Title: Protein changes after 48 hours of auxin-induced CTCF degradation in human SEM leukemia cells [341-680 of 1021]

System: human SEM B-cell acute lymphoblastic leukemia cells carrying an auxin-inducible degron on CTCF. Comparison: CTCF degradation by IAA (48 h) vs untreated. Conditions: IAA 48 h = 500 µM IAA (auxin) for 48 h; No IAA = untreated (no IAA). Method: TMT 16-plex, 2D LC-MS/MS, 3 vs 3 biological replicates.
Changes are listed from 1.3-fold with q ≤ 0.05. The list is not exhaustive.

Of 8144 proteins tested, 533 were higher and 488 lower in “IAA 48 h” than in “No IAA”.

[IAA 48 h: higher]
  NCF4, Neutrophil cytosol factor 4 — 1.6x, q=0.0003
  GPAM, Glycerol-3-phosphate acyltransferase 1, mitochondrial — 1.6x, q=0.01
  DENND1C, DENN domain-containing protein 1C — 1.6x, q=0.002
  PLD2, Phospholipase D2 — 1.6x, q=0.002
  UNC13D, Protein unc-13 homolog D — 1.6x, q=0.002
  PLEKHO2, Pleckstrin homology domain-containing family O member 2 — 1.6x, q=0.0005
  NCF1, Neutrophil cytosol factor 1 — 1.6x, q=0.006
  SLC2A6, Solute carrier family 2, facilitated glucose transporter member 6 — 1.6x, q=0.003
  RGS3, Regulator of G-protein signaling 3 — 1.6x, q=0.002
  STARD3, StAR-related lipid transfer protein 3 — 1.6x, q=0.04
  ADAM9, Disintegrin and metalloproteinase domain-containing protein 9 — 1.6x, q=0.004
  CD63, CD63 antigen — 1.6x, q=0.01
  LGALS1, Galectin-1 — 1.6x, q=0.008
  ATP2A3, Sarcoplasmic/endoplasmic reticulum calcium ATPase 3 — 1.6x, q=0.0007
  ANPEP, Aminopeptidase N — 1.6x, q=0.01
  APOE, Apolipoprotein E — 1.6x, q=0.003
  HEBP1, Heme-binding protein 1 — 1.6x, q=0.003
  CGN, Cingulin — 1.6x, q=0.02
  CCDC102A, Coiled-coil domain-containing protein 102A — 1.6x, q=0.0003
  COMMD5_146078332_48aa — 1.5x, q=0.0003
  AHDC1, Transcription factor Gibbin — 1.5x, q=0.0003
  B4DQC4, cDNA FLJ59954, moderately similar to Neutrophil cytosol factor 1 — 1.5x, q=0.005
  TGFBI, Transforming growth factor-beta-induced protein ig-h3 — 1.5x, q=0.002
  GAB3, GRB2-associated-binding protein 3 — 1.5x, q=0.002
  GLT8D1, Glycosyltransferase 8 domain-containing protein 1 — 1.5x, q=0.002
  RAB11FIP1, Rab11 family-interacting protein 1 — 1.5x, q=0.002
  ADGRE5, Adhesion G protein-coupled receptor E5 — 1.5x, q=0.0002
  PLEKHG2, Pleckstrin homology domain-containing family G member 2 — 1.5x, q=0.0008
  ARSD, Arylsulfatase D — 1.5x, q=0.004
  CLPX_65477540_12aa — 1.5x, q=0.0004
  MXRA7, Matrix-remodeling-associated protein 7 — 1.5x, q=0.003
  STAT3, Signal transducer and activator of transcription 3 — 1.5x, q=0.001
  ECM1, Extracellular matrix protein 1 — 1.5x, q=0.004
  CAPG, Macrophage-capping protein — 1.5x, q=0.0003
  PCYOX1, Prenylcysteine oxidase 1 — 1.5x, q=0.002
  EEIG2, EEIG family member 2 — 1.5x, q=0.002
  PSMF1, Proteasome inhibitor PI31 subunit — 1.5x, q=0.02
  OPTN, Optineurin — 1.5x, q=0.003
  MFSD4B, Sodium-dependent glucose transporter 1 — 1.5x, q=0.006
  PHLDB1, Pleckstrin homology-like domain family B member 1 — 1.5x, q=0.002
  STXBP1, Syntaxin-binding protein 1 — 1.5x, q=0.02
  ART4, Ecto-ADP-ribosyltransferase 4 — 1.5x, q=0.0005
  MGAT4A, Alpha-1,3-mannosyl-glycoprotein 4-beta-N-acetylglucosaminyltransferase A — 1.5x, q=0.02
  TRAF3IP3, TRAF3-interacting JNK-activating modulator — 1.5x, q=0.001
  EXOG, Nuclease EXOG, mitochondrial — 1.5x, q=0.007
  KLF13, Krueppel-like factor 13 — 1.5x, q=0.0003
  CCNDBP1, Cyclin-D1-binding protein 1 — 1.5x, q=0.003
  PRKAB1, 5'-AMP-activated protein kinase subunit beta-1 — 1.5x, q=0.005
  LSP1, Lymphocyte-specific protein 1 — 1.5x, q=0.0006
  NLRP3, NACHT, LRR and PYD domains-containing protein 3 — 1.5x, q=0.003
  SLC27A3, Long-chain fatty acid transport protein 3 — 1.5x, q=0.008
  FCGR2A, Low affinity immunoglobulin gamma Fc region receptor II-a — 1.5x, q=0.002
  MYO1C, Unconventional myosin-Ic — 1.5x, q=0.01
  GNA11, Guanine nucleotide-binding protein subunit alpha-11 — 1.5x, q=0.0003
  EHD3, EH domain-containing protein 3 — 1.5x, q=0.001
  ARSL, Arylsulfatase L — 1.5x, q=0.009
  FERMT2, Fermitin family homolog 2 — 1.5x, q=0.001
  LMBRD2, G-protein coupled receptor-associated protein LMBRD2 — 1.5x, q=0.0007
  SLC2A3, Solute carrier family 2, facilitated glucose transporter member 3 — 1.5x, q=0.003
  ARHGAP27, Rho GTPase-activating protein 27 — 1.5x, q=0.0003
  GSDME, Gasdermin-E — 1.5x, q=0.007
  GNAZ, Guanine nucleotide-binding protein G(z) subunit alpha — 1.5x, q=0.0009
  PLCXD1, PI-PLC X domain-containing protein 1 — 1.5x, q=0.03
  KRCC1, Lysine-rich coiled-coil protein 1 — 1.5x, q=0.0007
  ZNF23, Zinc finger protein 23 — 1.5x, q=0.001
  CASP6, Caspase-6 — 1.5x, q=0.0009
  Q14473, GLOBIN domain-containing protein — 1.5x, q=0.003
  GSS, Glutathione synthetase — 1.5x, q=0.0006
  DHRS1, Dehydrogenase/reductase SDR family member 1 — 1.5x, q=0.003
  ATL1, Atlastin-1 — 1.5x, q=0.007
  CDC7_91967252_581aa — 1.5x, q=0.0005
  NHERF1, Na(+)/H(+) exchange regulatory cofactor NHE-RF1 — 1.5x, q=0.001
  TCIRG1, V-type proton ATPase 116 kDa subunit a 3 — 1.5x, q=0.001
  INPP5F, Phosphatidylinositide phosphatase SAC2 — 1.5x, q=0.0006
  CNOT4_135194822_11aa — 1.5x, q=0.0008
  CDKN2D, Cyclin-dependent kinase 4 inhibitor D — 1.5x, q=0.005
  RRAS, Ras-related protein R-Ras — 1.5x, q=0.0008
  TNS2, Tensin-2 — 1.5x, q=0.05
  STX11, Syntaxin-11 — 1.5x, q=0.003
  FCHO1, F-BAR domain only protein 1 — 1.5x, q=0.0009
  BHMT, Betaine--homocysteine S-methyltransferase 1 — 1.5x, q=0.02
  CA2, Carbonic anhydrase 2 — 1.5x, q=0.002
  TBKBP1, TANK-binding kinase 1-binding protein 1 — 1.5x, q=0.004
  TXN, Thioredoxin — 1.5x, q=0.002
  ITGA5, Integrin, alpha 5 (Fibronectin receptor, alpha polypeptide), isoform CRA_b — 1.5x, q=0.001
  PLSCR3, Phospholipid scramblase 3 — 1.5x, q=0.007
  MGME1, Mitochondrial genome maintenance exonuclease 1 — 1.5x, q=0.001
  ZNF878, Zinc finger protein 878 — 1.5x, q=0.0008
  NDRG1, Protein NDRG1 — 1.5x, q=0.01
  JPH2, Junctophilin-2 — 1.5x, q=0.004
  CANT1, Soluble calcium-activated nucleotidase 1 — 1.5x, q=0.001
  ABHD4, (Lyso)-N-acylphosphatidylethanolamine lipase — 1.5x, q=0.005
  ZYX, Zyxin — 1.5x, q=0.005
  NMI, N-myc-interactor — 1.5x, q=0.003
  ARHGAP19, Rho GTPase-activating protein 19 — 1.5x, q=0.0007
  SNX33, Sorting nexin-33 — 1.5x, q=0.001
  IFIT3, Interferon-induced protein with tetratricopeptide repeats 3 — 1.5x, q=0.001
  ANLN, Anillin — 1.5x, q=0.0005
  CALHM2, Calcium homeostasis modulator protein 2 — 1.5x, q=0.002
  PSD2, PH and SEC7 domain-containing protein 2 — 1.5x, q=0.01
  RETSAT, All-trans-retinol 13,14-reductase — 1.5x, q=0.0005
  PIP5K1C, Phosphatidylinositol 4-phosphate 5-kinase type-1 gamma — 1.5x, q=0.001
  ITGAL, Integrin alpha-L — 1.5x, q=0.01
  RIN1, Ras and Rab interactor 1 — 1.5x, q=0.003
  CCDC92, Coiled-coil domain-containing protein 92 — 1.5x, q=0.004
  GIMAP6, GTPase IMAP family member 6 — 1.5x, q=0.03
  BPGM, Bisphosphoglycerate mutase — 1.5x, q=0.0006
  NLRP1, NACHT, LRR and PYD domains-containing protein 1 — 1.5x, q=0.004
  ANXA4, Annexin A4 — 1.5x, q=0.0003
  LGMN, Legumain — 1.4x, q=0.001
  SPATA13, Spermatogenesis-associated protein 13 — 1.4x, q=0.02
  SLC4A2, Anion exchange protein 2 — 1.4x, q=0.0007
  CREG1, Protein CREG1 — 1.4x, q=0.001
  VASP, Vasodilator-stimulated phosphoprotein — 1.4x, q=0.0005
  RAB43, Ras-related protein Rab-43 — 1.4x, q=0.0003
  TNK2, Activated CDC42 kinase 1 — 1.4x, q=0.001
  KNDC1, Kinase non-catalytic C-lobe domain-containing protein 1 — 1.4x, q=0.005
  RALGAPA1, Ral GTPase-activating protein subunit alpha-1 — 1.4x, q=0.001
  CARD6, Caspase recruitment domain-containing protein 6 — 1.4x, q=0.02
  ZBTB10, Zinc finger and BTB domain-containing protein 10 — 1.4x, q=0.0005
  FBXL3, F-box/LRR-repeat protein 3 — 1.4x, q=0.03
  CCDC32, Coiled-coil domain-containing protein 32 — 1.4x, q=0.0004
  DENND4B, DENN domain-containing protein 4B — 1.4x, q=0.0003
  HBP1, HMG box-containing protein 1 — 1.4x, q=0.002
  PHLDB3, Pleckstrin homology-like domain family B member 3 — 1.4x, q=0.05
  TAGAP, T-cell activation Rho GTPase-activating protein — 1.4x, q=0.0008
  RBSN, Rabenosyn-5 — 1.4x, q=0.001
  RAP2B, Ras-related protein Rap-2b — 1.4x, q=0.005
  NQO2, Ribosyldihydronicotinamide dehydrogenase [quinone] — 1.4x, q=0.01
  SFR1, Swi5-dependent recombination DNA repair protein 1 homolog — 1.4x, q=0.003
  FMNL1, Formin-like protein 1 — 1.4x, q=0.01
  EHD1, EH domain-containing protein 1 — 1.4x, q=0.0005
  SRF, Serum response factor — 1.4x, q=0.001
  LMF2, Lipase maturation factor 2 — 1.4x, q=0.0009
  SPPL2A, Signal peptide peptidase-like 2A — 1.4x, q=0.008
  GNAQ, Guanine nucleotide-binding protein G(q) subunit alpha — 1.4x, q=0.0005
  PARD6B, Partitioning defective 6 homolog beta — 1.4x, q=0.001
  ERN1, Serine/threonine-protein kinase/endoribonuclease IRE1 — 1.4x, q=0.001
  TBC1D10C, Carabin — 1.4x, q=0.003
  ABHD11, sn-1-specific diacylglycerol lipase ABHD11 — 1.4x, q=0.005
  SSH1, Protein phosphatase Slingshot homolog 1 — 1.4x, q=0.003
  KLF10, Krueppel-like factor 10 — 1.4x, q=0.001
  PLEKHG3, Pleckstrin homology domain-containing family G member 3 — 1.4x, q=0.001
  TRIM3, Tripartite motif-containing protein 3 — 1.4x, q=0.006
  MYO1F, Unconventional myosin-If — 1.4x, q=0.03
  RYBP, RING1 and YY1-binding protein — 1.4x, q=0.0007
  SIGIRR, Single Ig IL-1-related receptor — 1.4x, q=0.001
  GNA12, Guanine nucleotide-binding protein subunit alpha-12 — 1.4x, q=0.001
  ARHGEF40, Rho guanine nucleotide exchange factor 40 — 1.4x, q=0.003
  CTTN, Src substrate cortactin — 1.4x, q=0.002
  S100A4, Protein S100-A4 — 1.4x, q=0.004
  GLTP, Glycolipid transfer protein — 1.4x, q=0.003
  FGD3, FYVE, RhoGEF and PH domain-containing protein 3 — 1.4x, q=0.0006
  FLNA, Filamin-A — 1.4x, q=0.01
  PCNX1, Pecanex-like protein 1 — 1.4x, q=0.004
  SIAE, Sialate O-acetylesterase — 1.4x, q=0.009
  CFL2_35183745_28aa — 1.4x, q=0.007
  ARID3A, AT-rich interactive domain-containing protein 3A — 1.4x, q=0.0008
  KIFBP, KIF-binding protein — 1.4x, q=0.0003
  ZNF221, Zinc finger protein 221 — 1.4x, q=0.03
  CHMP7, Charged multivesicular body protein 7 — 1.4x, q=0.0009
  DHX58, ATP-dependent RNA helicase DHX58 — 1.4x, q=0.003
  TCF7, Transcription factor 7 — 1.4x, q=0.009
  FES, Tyrosine-protein kinase Fes/Fps — 1.4x, q=0.0007
  ACAD11, Acyl-CoA dehydrogenase family member 11 — 1.4x, q=0.02
  SSH2, Protein phosphatase Slingshot homolog 2 — 1.4x, q=0.01
  PBXIP1, Pre-B-cell leukemia transcription factor-interacting protein 1 — 1.4x, q=0.004
  FBP1, Fructose-1,6-bisphosphatase 1 — 1.4x, q=0.02
  ZXDC, Zinc finger protein ZXDC — 1.4x, q=0.0006
  B4DF39, Receptor expression-enhancing protein — 1.4x, q=0.002

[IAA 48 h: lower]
  TIAM1, Rho guanine nucleotide exchange factor TIAM1 — 1.5x, q=0.0006
  SHQ1, Protein SHQ1 homolog — 1.5x, q=0.0004
  IRAG2, Inositol 1,4,5-triphosphate receptor associated 2 — 1.5x, q=0.001
  DDX28, Probable ATP-dependent RNA helicase DDX28 — 1.5x, q=0.004
  ADISSP, Adipose-secreted signaling protein — 1.5x, q=0.009
  TXLNG, Gamma-taxilin — 1.5x, q=0.0003
  PLEKHA5, Pleckstrin homology domain-containing family A member 5 — 1.5x, q=0.002
  GTF3A, Transcription factor IIIA — 1.5x, q=0.003
  ITPR3, Inositol 1,4,5-trisphosphate-gated calcium channel ITPR3 — 1.5x, q=0.02
  NOLC1, Nucleolar and coiled-body phosphoprotein 1 — 1.5x, q=0.0005
  PJA2, E3 ubiquitin-protein ligase Praja-2 — 1.5x, q=0.0006
  LRMP, Lymphoid-restricted membrane protein — 1.5x, q=0.001
  CLYBL, Citramalyl-CoA lyase, mitochondrial — 1.5x, q=0.0009
  FAR2, Fatty acyl-CoA reductase 2 — 1.5x, q=0.0008
  TYW1B, S-adenosyl-L-methionine-dependent tRNA 4-demethylwyosine synthase TYW1B — 1.5x, q=0.0007
  DCAF4, DDB1- and CUL4-associated factor 4 — 1.5x, q=0.001
  TRIP4, Activating signal cointegrator 1 — 1.5x, q=0.0005
  NFXL1, NF-X1-type zinc finger protein NFXL1 — 1.5x, q=0.001
  SLC29A1, Equilibrative nucleoside transporter 1 — 1.5x, q=0.004
  STK39, Serine threonine kinase 39 isoform D — 1.5x, q=0.004
  FASTKD3, FAST kinase domain-containing protein 3, mitochondrial — 1.5x, q=0.0005
  FOCAD, Focadhesin — 1.5x, q=0.001
  RBM45, RNA-binding protein 45 — 1.5x, q=0.002
  SLC38A1, Sodium-coupled neutral amino acid symporter 1 — 1.5x, q=0.04
  EBF1, Transcription factor COE1 — 1.5x, q=0.001
  MCRIP2, MAPK regulated corepressor interacting protein 2 — 1.5x, q=0.002
  Q6ZPA4, cDNA FLJ26171 fis, clone ADG03656 — 1.5x, q=0.002
  NUS1, Dehydrodolichyl diphosphate synthase complex subunit NUS1 — 1.5x, q=0.007
  ACYP2, Acylphosphatase-2 — 1.5x, q=0.007
  MGRN1, E3 ubiquitin-protein ligase MGRN1 — 1.5x, q=0.003
  TRIM44, Tripartite motif-containing protein 44 — 1.5x, q=0.0007
  HERC6, Probable E3 ubiquitin-protein ligase HERC6 — 1.5x, q=0.006
  PTPRS_5340735_25aa — 1.5x, q=0.002
  SND1, Staphylococcal nuclease domain-containing protein 1 — 1.5x, q=0.0003
  DCAF13, DDB1- and CUL4-associated factor 13 — 1.5x, q=0.0005
  CCDC86, Coiled-coil domain-containing protein 86 — 1.5x, q=0.001
  TBC1D4, TBC1 domain family member 4 — 1.5x, q=0.01
  CWF19L2, CWF19-like protein 2 — 1.5x, q=0.0004
  PSD3, Pleckstrin and Sec7 domain containing 3, isoform CRA_c — 1.5x, q=0.003
  PIN1, Peptidyl-prolyl cis-trans isomerase NIMA-interacting 1 — 1.5x, q=0.0003
  RPS7, Small ribosomal subunit protein eS7 — 1.5x, q=0.0003
  GMDS, GDP-mannose 4,6 dehydratase — 1.4x, q=0.0003
  BYSL, Bystin — 1.4x, q=0.0008
  COG5, Conserved oligomeric Golgi complex subunit 5 — 1.4x, q=0.0003
  DYM, Dymeclin — 1.4x, q=0.002
  DTL, Denticleless protein homolog — 1.4x, q=0.003
  MLLT10, Protein AF-10 — 1.4x, q=0.0007
  HELLS, Lymphoid-specific helicase — 1.4x, q=0.001
  EXOC3, Exocyst complex component 3 — 1.4x, q=0.0003
  NARF, Nuclear prelamin A recognition factor — 1.4x, q=0.0006
  WDR7, WD repeat-containing protein 7 — 1.4x, q=0.0005
  MRPS28, Small ribosomal subunit protein bS1m — 1.4x, q=0.002
  DHFR2, Dihydrofolate reductase 2, mitochondrial — 1.4x, q=0.0006
  RNASEH1, Ribonuclease H1 — 1.4x, q=0.005
  NLE1, Notchless protein homolog 1 — 1.4x, q=0.001
  SYT1, Synaptotagmin-1 — 1.4x, q=0.0007
  SMAP1, Stromal membrane-associated protein 1 — 1.4x, q=0.003
  TTC21B, Tetratricopeptide repeat protein 21B — 1.4x, q=0.002
  LMO7, LIM domain only protein 7 — 1.4x, q=0.001
  PDK1, [Pyruvate dehydrogenase (acetyl-transferring)] kinase isozyme 1, mitochondrial — 1.4x, q=0.0005
  SIPA1L1, Signal-induced proliferation-associated 1-like protein 1 — 1.4x, q=0.001
  ZNF480, Zinc finger protein 480 — 1.4x, q=0.001
  B7Z8W3, cDNA FLJ53272, highly similar to Homo sapiens LIM domain 7 (LMO7), mRNA — 1.4x, q=0.002
  ZNF33B, Zinc finger protein 33B — 1.4x, q=0.004
  ITPR1, Inositol 1,4,5-trisphosphate-gated calcium channel ITPR1 — 1.4x, q=0.002
  STX18, Syntaxin-18 — 1.4x, q=0.0006
  MROH5, Maestro heat-like repeat family member 5 — 1.4x, q=0.01
  KCTD3, BTB/POZ domain-containing protein KCTD3 — 1.4x, q=0.001
  TCF7L2, Transcription factor 7-like 2 — 1.4x, q=0.003
  CDK14, Cyclin-dependent kinase 14 — 1.4x, q=0.0003
  I6TRR8, SND1-BRAF fusion — 1.4x, q=0.0003
  RRP15, RRP15-like protein — 1.4x, q=0.0007
  VTI1A, Vesicle transport through interaction with t-SNAREs homolog 1A — 1.4x, q=0.002
  GBE1, 1,4-alpha-glucan-branching enzyme — 1.4x, q=0.01
  DMXL1, DmX-like protein 1 — 1.4x, q=0.002
  RFX3, Transcription factor RFX3 — 1.4x, q=0.0006
  MTRR, Methionine synthase reductase — 1.4x, q=0.0007
  FARP1, FERM, ARHGEF and pleckstrin domain-containing protein 1 — 1.4x, q=0.01
  DNAJC12, DnaJ homolog subfamily C member 12 — 1.4x, q=0.009
  ZNF423, Zinc finger protein 423 — 1.4x, q=0.006
  PTBP2, Polypyrimidine tract-binding protein 2 — 1.4x, q=0.02
  CDK4, Cyclin-dependent kinase 4 — 1.4x, q=0.002
  NUBPL, Iron-sulfur cluster transfer protein NUBPL — 1.4x, q=0.008
  ATF6, Cyclic AMP-dependent transcription factor ATF-6 alpha — 1.4x, q=0.001
  SDCCAG8, Serologically defined colon cancer antigen 8 — 1.4x, q=0.002
  ASB3, Ankyrin repeat and SOCS box protein 3 — 1.4x, q=0.005
  MRM1, rRNA methyltransferase 1, mitochondrial — 1.4x, q=0.0005
  HLTF, Helicase-like transcription factor — 1.4x, q=0.002
  VAT1L, Synaptic vesicle membrane protein VAT-1 homolog-like — 1.4x, q=0.05
  PLS1, Plastin-1 — 1.4x, q=0.007
  PNO1, RNA-binding protein PNO1 — 1.4x, q=0.0008
  N4BP2, NEDD4-binding protein 2 — 1.4x, q=0.001
  BBX, HMG box transcription factor BBX — 1.4x, q=0.002
  SDF4, 45 kDa calcium-binding protein — 1.4x, q=0.0007
  NCKAP1, Nck-associated protein 1 — 1.4x, q=0.001
  CCDC6, Coiled-coil domain-containing protein 6 — 1.4x, q=0.0005
  POLR3C, DNA-directed RNA polymerase III subunit RPC3 — 1.4x, q=0.003
  UCK2, Uridine-cytidine kinase 2 — 1.4x, q=0.0008
  PTGES2, Prostaglandin E synthase 2 — 1.4x, q=0.0004
  SCD5, Stearoyl-CoA desaturase 5 — 1.4x, q=0.007
  SCLT1, Sodium channel and clathrin linker 1 — 1.4x, q=0.0009
  RBIS, Ribosomal biogenesis factor — 1.4x, q=0.0005
  NIFK, MKI67 FHA domain-interacting nucleolar phosphoprotein — 1.4x, q=0.01
  SAMTOR, S-adenosylmethionine sensor upstream of mTORC1 — 1.4x, q=0.0005
  ZNF485, Zinc finger protein 485 — 1.4x, q=0.001
  CCDC141, Coiled-coil domain-containing protein 141 — 1.4x, q=0.004
  ELOC, Elongin-C — 1.4x, q=0.002
  PIGN, GPI ethanolamine phosphate transferase 1 — 1.4x, q=0.001
  CHD7, Chromodomain-helicase-DNA-binding protein 7 — 1.4x, q=0.0004
  UTP4, U3 small nucleolar RNA-associated protein 4 homolog — 1.4x, q=0.001
  DDX47, Probable ATP-dependent RNA helicase DDX47 — 1.4x, q=0.001
  RNF214, RING finger protein 214 — 1.4x, q=0.0004
  HMGCS1, Hydroxymethylglutaryl-CoA synthase, cytoplasmic — 1.4x, q=0.006
  RBM18, Probable RNA-binding protein 18 — 1.4x, q=0.02
  MTPAP, Poly(A) RNA polymerase, mitochondrial — 1.4x, q=0.0005
  MLH3, DNA mismatch repair protein Mlh3 — 1.4x, q=0.0007
  DDX21, Nucleolar RNA helicase 2 — 1.4x, q=0.002
  ARHGAP32, Rho GTPase-activating protein 32 — 1.4x, q=0.002
  ATRN, Attractin — 1.4x, q=0.002
  CEP128, Centrosomal protein of 128 kDa — 1.4x, q=0.002
  NOP14, Nucleolar protein 14 — 1.4x, q=0.0008
  FAF1, FAS-associated factor 1 — 1.4x, q=0.0005
  CRADD, Death domain-containing protein CRADD — 1.4x, q=0.001
  AFG2A, ATPase family gene 2 protein homolog A — 1.4x, q=0.001
  FRMD4B, FERM domain-containing protein 4B — 1.4x, q=0.004
  DDX49, Probable ATP-dependent RNA helicase DDX49 — 1.4x, q=0.003
  LY75, Lymphocyte antigen 75 — 1.4x, q=0.0005
  TCF12, Transcription factor 12 — 1.4x, q=0.002
  DHX33, ATP-dependent RNA helicase DHX33 — 1.4x, q=0.005
  RIF1, Telomere-associated protein RIF1 — 1.4x, q=0.003
  YRDC, Threonylcarbamoyl-AMP synthase — 1.4x, q=0.001
  MAN1A1, Mannosyl-oligosaccharide 1,2-alpha-mannosidase IA — 1.4x, q=0.007
  RPUSD4, Pseudouridylate synthase RPUSD4, mitochondrial — 1.4x, q=0.008
  OXR1, Oxidation resistance protein 1 — 1.4x, q=0.001
  RPS6KC1, Ribosomal protein S6 kinase delta-1 — 1.4x, q=0.007
  IKZF2, Zinc finger protein Helios — 1.4x, q=0.003
  BLTP1, Bridge-like lipid transfer protein family member 1 — 1.4x, q=0.001
  B7Z2B0, cDNA FLJ53470, highly similar to Calcium/calmodulin-dependent protein kinase type II delta chain — 1.4x, q=0.009
  NME1, Nucleoside diphosphate kinase A — 1.4x, q=0.0005
  ANKRD27, Ankyrin repeat domain-containing protein 27 — 1.4x, q=0.0009
  POLR1B, DNA-directed RNA polymerase I subunit RPA2 — 1.4x, q=0.0005
  TCF3, Transcription factor E2-alpha — 1.4x, q=0.0007
  SRM, Spermidine synthase — 1.4x, q=0.002
  FRMD4A, FERM domain-containing protein 4A — 1.4x, q=0.0006
  NGDN, Neuroguidin — 1.4x, q=0.001
  RYR1, Ryanodine receptor 1 — 1.4x, q=0.02
  HMGCR, 3-hydroxy-3-methylglutaryl-coenzyme A reductase — 1.4x, q=0.002
  THADA, tRNA (32-2'-O)-methyltransferase regulator THADA — 1.4x, q=0.0005
  NSMCE2, E3 SUMO-protein ligase NSE2 — 1.4x, q=0.0006
  WDR74, WD repeat-containing protein 74 — 1.4x, q=0.003
  CACHD1, VWFA and cache domain-containing protein 1 — 1.4x, q=0.004
  GRB10, Growth factor receptor-bound protein 10 — 1.4x, q=0.002
  WDR12, Ribosome biogenesis protein WDR12 — 1.4x, q=0.002
  USP36, Ubiquitin carboxyl-terminal hydrolase 36 — 1.4x, q=0.005
  RBM19, Probable RNA-binding protein 19 — 1.4x, q=0.0006
  CAMK2D, Calcium/calmodulin-dependent protein kinase type II subunit delta — 1.4x, q=0.01
  AATF, Protein AATF — 1.4x, q=0.0005
  GAMT, Guanidinoacetate N-methyltransferase — 1.4x, q=0.01
  SLC20A2, Sodium-dependent phosphate transporter 2 — 1.4x, q=0.004
  NME7, Nucleoside diphosphate kinase homolog 7 — 1.4x, q=0.001
  NAGPA, N-acetylglucosamine-1-phosphodiester alpha-N-acetylglucosaminidase — 1.4x, q=0.009
  C2orf68, UPF0561 protein C2orf68 — 1.4x, q=0.003
  B4E102, cDNA FLJ57766, moderately similar to Eukaryotic initiation factor 4A-I — 1.4x, q=0.005
  JARID2, Protein Jumonji — 1.4x, q=0.001
  FASN, Fatty acid synthase — 1.4x, q=0.003
  TASOR2, Protein TASOR 2 — 1.4x, q=0.0005
  AARS2, Alanine--tRNA ligase, mitochondrial — 1.4x, q=0.0006
  LTV1, Protein LTV1 homolog — 1.4x, q=0.003
  MZT2B, Mitotic-spindle organizing protein 2B — 1.4x, q=0.02
  MAPKAPK5, MAP kinase-activated protein kinase 5 — 1.4x, q=0.002